Homo sapiens Small acidic protein (C11orf58) [E9PM92]

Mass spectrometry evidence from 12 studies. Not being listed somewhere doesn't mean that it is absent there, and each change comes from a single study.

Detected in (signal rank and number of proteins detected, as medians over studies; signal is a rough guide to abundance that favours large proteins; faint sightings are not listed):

CHME3 cells  rank 630 of 3800 (1 study)
IMR-90 cells  rank 1200 of 8100 (1 study)
A549-ACE2 cells (Homo sapiens with Severe acute respiratory syndrome coronavirus 2)  rank 1200 of 6300 (1 study)
A549-ACE2 cells  rank 1500 of 6300 (1 study)
osteosarcoma cells  rank 1700 of 7100 (1 study)
giant cell tumor of bone cells  rank 1700 of 7000 (1 study)
bone marrow mesenchymal stem cells  rank 2000 of 7100 (1 study)
iPSC-derived astrocytes (Homo sapiens with JC polyomavirus)  rank 2100 of 7600 (1 study)
NALM-6 cells  rank 2400 of 8100 (1 study)
olfactory neuroepithelial cells  rank 1700 of 2900 (1 study)
osteoblasts  rank 2600 of 7100 (1 study)
gingival fibroblasts (Homo sapiens with Human alphaherpesvirus 1)  rank 3200 of 5200 (1 study)

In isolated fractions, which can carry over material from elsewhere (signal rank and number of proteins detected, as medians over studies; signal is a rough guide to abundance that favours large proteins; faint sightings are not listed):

Huh7 cells, cytoplasm  rank 70 of 5700 (1 study)

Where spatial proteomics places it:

nucleus  NCI-H1568 cells, NCI-H2009 cells

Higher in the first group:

SARS-CoV-2 infection (24 h) vs uninfected [human A549-ACE2 cells]: 1.3-fold (n=2)

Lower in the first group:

day 60 vs day 5 of maturation, cTnC D65A mutant [human iPSC-derived cardiomyocytes]: 13-fold (n=3)

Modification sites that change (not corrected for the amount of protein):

S17 phosphorylation (E9PM92): kinase-dead DYRK1A(K188R)-SFB vs wild-type DYRK1A-SFB overexpression [human RPE-1 retinal pigment epithelial cells]: 1.4-fold lower (n=4)